# CELE_T05A7.1, Uncharacterized protein, Caenorhabditis elegans

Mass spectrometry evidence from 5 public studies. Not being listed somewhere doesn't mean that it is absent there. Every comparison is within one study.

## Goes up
whole L1 larvae of Caenorhabditis elegans (wild type N2); UV-B (60 mJ/cm2, 6 h) vs mock treatment: 15× (n=5)
whole L1 larvae of Caenorhabditis elegans lin-52(n771) mutants; UV-B (60 mJ/cm2, 6 h) vs mock treatment: 17× (n=5)
insoluble protein aggregates from Caenorhabditis elegans; day 6 vs day 0, wild type: quantified only in wt D6 (n=3)
whole Caenorhabditis elegans worms; ufd-3 mutant vs wild type: 2.8× (n=3)
whole adult Caenorhabditis elegans worms fed E. coli HT115; adult day 12 vs adult day 2, both control RNAi: 2.3× (n=5)
1-day-old adult Caenorhabditis elegans wild-type worms; cisplatin (300 ug/ml, 6 h) vs untreated: 2.1× (n=4)